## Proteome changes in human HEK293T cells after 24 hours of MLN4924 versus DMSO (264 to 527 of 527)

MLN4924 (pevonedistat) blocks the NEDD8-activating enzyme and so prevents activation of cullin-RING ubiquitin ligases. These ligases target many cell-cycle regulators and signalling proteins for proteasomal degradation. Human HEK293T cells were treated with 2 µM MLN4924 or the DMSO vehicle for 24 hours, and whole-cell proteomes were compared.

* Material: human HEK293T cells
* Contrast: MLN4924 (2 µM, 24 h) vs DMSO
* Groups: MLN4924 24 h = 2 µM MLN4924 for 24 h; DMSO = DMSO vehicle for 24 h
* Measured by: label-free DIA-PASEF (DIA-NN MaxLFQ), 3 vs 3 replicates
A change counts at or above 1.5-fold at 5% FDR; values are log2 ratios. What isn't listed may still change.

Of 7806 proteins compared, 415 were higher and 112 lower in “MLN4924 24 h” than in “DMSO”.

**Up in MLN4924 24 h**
gene,log2 ratio,replicates agreeing
HMOX1,+1.2,3/3
TXNRD1,+1.2,3/3
E2F3,+1.2,3/3
KLHL13,+1.2,3/3
ANLN,+1.2,3/3
PHF14,+1.2,3/3
UBE2R2,+1.2,3/3
TDG,+1.2,3/3
PFKFB3,+1.2,3/3
BTBD2,+1.2,3/3
KCTD5,+1.2,3/3
FZD7,+1.2,3/3
RBM19,+1.2,3/3
KIF20A,+1.2,3/3
KBTBD7,+1.2,3/3
CKAP2L,+1.2,3/3
PPTC7,+1.2,3/3
LMTK2,+1.2,3/3
NKIRAS1,+1.2,3/3
LRRC28,+1.2,3/3
CCNDBP1,+1.2,3/3
REST,+1.2,3/3
ECT2,+1.2,3/3
ARNT,+1.2,3/3
ZUP1,+1.2,3/3
BCAR3,+1.2,3/3
DLX5/DLX2,+1.2,3/3
OIP5,+1.1,3/3
ARMC5,+1.1,3/3
KIF2C,+1.1,3/3
KLHL7,+1.1,3/3
PDLIM7,+1.1,3/3
RBL2,+1.1,3/3
FYTTD1,+1.1,3/3
BTBD9,+1.1,3/3
SELENOS,+1.1,3/3
TPM4,+1.1,3/3
CDC20,+1.1,3/3
KLHL25,+1.1,3/3
FBXO42,+1.1,3/3
DCAF4,+1.1,3/3
TACC3,+1.1,3/3
DNAJB4,+1.1,3/3
TRIM11,+1.1,3/3
STYX,+1.1,3/3
PHF10,+1.1,3/3
GPAM,+1.1,3/3
KLHL9,+1.1,3/3
PLEKHO1,+1.1,3/3
MAST2,+1.1,3/3
RUNX1,+1.1,3/3
CNN2,+1.1,3/3
MED8,+1.1,3/3
MED21,+1.1,3/3
FIGNL1,+1.1,3/3
PROX1,+1.1,3/3
DCAF5,+1.1,3/3
ESCO2,+1.1,3/3
GTSE1,+1.1,3/3
JUP,+1.1,3/3
KDM7A,+1.1,3/3
STIL,+1.1,3/3
SECISBP2L,+1.0,3/3
SKP2,+1.0,3/3
ABT1,+1.0,3/3
ZWINT,+1.0,3/3
FBXO46,+1.0,3/3
CDCA8,+1.0,3/3
SPICE1,+1.0,3/3
MSX2,+1.0,3/3
GINM1,+1.0,3/3
TJAP1,+1.0,3/3
CYTH1,+1.0,3/3
CENPF,+1.0,3/3
ZBTB18,+1.0,3/3
FBXW5,+1.0,3/3
TRIM24,+1.0,3/3
ANXA3,+1.0,3/3
FIZ1,+1.0,3/3
MCM10,+1.0,3/3
PRC1,+1.0,3/3
SCML1,+1.0,3/3
TFE3,+1.0,3/3
BUB1,+1.0,3/3
LZTR1,+1.0,3/3
IL17RA,+1.0,3/3
MCM8,+1.0,3/3
PARD6B,+1.0,3/3
DLGAP5,+1.0,3/3
KDM5B,+1.0,3/3
RALGPS2,+0.9,3/3
TTLL4,+0.9,3/3
POLR1F,+0.9,3/3
SPRYD7,+0.9,3/3
AMER1,+0.9,3/3
SGO1,+0.9,3/3
GTF2IRD1,+0.9,3/3
ZMYND11,+0.9,3/3
UFD1,+0.9,3/3
TUT1,+0.9,3/3
APEX2,+0.9,3/3
SGO2,+0.9,3/3
NQO1,+0.9,3/3
KIF20B,+0.9,3/3
COP1,+0.9,3/3
PLK1,+0.9,3/3
SIN3B,+0.9,3/3
PPP1R15B,+0.9,3/3
NACC2,+0.9,3/3
DCAF7,+0.9,3/3
BORA,+0.9,3/3
RNF138,+0.9,3/3
KDM3A,+0.9,3/3
KDM5C,+0.9,3/3
BCL2L12,+0.9,3/3
DENND5B,+0.9,3/3
NSMCE2,+0.9,3/3
KIF18A,+0.9,3/3
MERTK,+0.9,3/3
ZYG11B,+0.9,3/3
FBXO5,+0.9,3/3
RRM2,+0.9,3/3
CENPI,+0.9,3/3
KIFC1,+0.9,3/3
TK1,+0.9,3/3
RHOB,+0.9,3/3
ECD,+0.9,3/3
PTAR1,+0.9,3/3
CCNA2,+0.9,3/3
SLC4A2,+0.9,3/3
CENPU,+0.9,3/3
KDM4A,+0.9,3/3
IPP,+0.9,3/3
KLHL11,+0.9,3/3
CIBAR1,+0.9,3/3
ZIC2,+0.9,3/3
CKAP2,+0.9,3/3
DNA2,+0.9,3/3
CACHD1,+0.9,3/3
KBTBD6,+0.9,3/3
DDX24,+0.9,3/3
ZBTB40,+0.8,3/3
CEP85L,+0.8,3/3
PDCL,+0.8,3/3
HMMR,+0.8,3/3
TICRR,+0.8,3/3
TBX18,+0.8,3/3
FRS2,+0.8,3/3
LIMCH1,+0.8,3/3
RAB11FIP4,+0.8,3/3
TULP3,+0.8,3/3
CENPK,+0.8,3/3
CDK5RAP2,+0.8,3/3
JARID2,+0.8,3/3
PEAK1,+0.8,3/3
AURKB,+0.8,3/3
ME1,+0.8,3/3
PDZRN3,+0.8,3/3
MTBP,+0.8,3/3
DCAF12,+0.8,3/3
HERC3,+0.8,3/3
NFAT5,+0.8,3/3
KRAS,+0.8,3/3
SETD5,+0.8,3/3
SNAPC1,+0.8,3/3
MAPK6,+0.8,3/3
MED13,+0.8,3/3
FAM118A,+0.8,3/3
UBE4B,+0.8,3/3
DHX32,+0.8,3/3
PCBD1,+0.8,3/3
SNX11,+0.8,3/3
FGD1,+0.8,3/3
GMCL1,+0.8,3/3
TSR3,+0.8,3/3
PIAS4,+0.8,3/3
PLEKHB2,+0.8,3/3
KLHL18,+0.8,3/3
KDM5A,+0.8,3/3
HDAC2,+0.8,3/3
TPM1,+0.8,3/3
PLK4,+0.7,3/3
MIS18BP1,+0.7,3/3
MORC4,+0.7,3/3
ARID5B,+0.7,3/3
VPS25,+0.7,3/3
BCAR1,+0.7,3/3
ZNF711,+0.7,3/3
GLUL,+0.7,3/3
CASP7,+0.7,3/3
SMARCB1,+0.7,3/3
PRKAR1A,+0.7,3/3
PPP2R1B,+0.7,3/3
CEP295,+0.7,3/3
SPDL1,+0.7,3/3
TTK,+0.7,3/3
ZNF106,+0.7,3/3
UBL7,+0.7,3/3
SMARCD1,+0.7,3/3
DAPK3,+0.7,3/3
KIF11,+0.7,3/3
MYC,+0.7,3/3
GNB5,+0.7,3/3
FRMD6,+0.7,3/3
SNAPC3,+0.7,3/3
ICE1,+0.7,3/3
ASB6,+0.7,3/3
KLHL42,+0.7,3/3
ARB2A,+0.7,3/3
DMTF1,+0.7,3/3
INCENP,+0.7,3/3
CALCOCO2,+0.7,3/3
RACGAP1,+0.7,3/3
KIF22,+0.7,3/3
PHLPP2,+0.7,3/3
ZNHIT3,+0.7,3/3
RB1,+0.7,3/3
LMO7,+0.7,3/3
TFAP2C,+0.7,3/3
AFAP1,+0.7,3/3
METAP2,+0.7,3/3
HMCES,+0.7,3/3
ACBD6,+0.7,3/3
FAM83D,+0.7,3/3
KBTBD4,+0.7,3/3
CSNK1A1,+0.7,3/3
DEPDC7,+0.7,3/3
OFD1,+0.7,3/3
PHF23,+0.7,3/3
ARID4B,+0.7,3/3
STXBP4,+0.7,3/3
KDM4C,+0.7,3/3
UBE2G1,+0.7,3/3
BLM,+0.7,3/3
OBSL1,+0.6,3/3
MIS12,+0.6,3/3
EPPK1,+0.6,3/3
ZBTB43,+0.6,3/3
TFRC,+0.6,3/3
CDC7,+0.6,3/3
BARD1,+0.6,3/3
ZC3H3,+0.6,3/3
ARHGAP19,+0.6,3/3
RCOR1,+0.6,3/3
CCHCR1,+0.6,3/3
TRIM36,+0.6,3/3
FBRS,+0.6,3/3
ZNF639,+0.6,3/3
PIBF1,+0.6,3/3
DNAJB6,+0.6,3/3
RIPK4,+0.6,3/3
TCAF1,+0.6,3/3
USP9X,+0.6,3/3
POLR2L,+0.6,3/3
SSX2IP,+0.6,3/3
MED17,+0.6,3/3
MASTL,+0.6,3/3
NUF2,+0.6,3/3
TPM3,+0.6,3/3
UBE2A,+0.6,3/3
YJU2B,+0.6,3/3
ABHD4,+0.6,3/3
KDM4B,+0.6,3/3
CHEK1,+0.6,3/3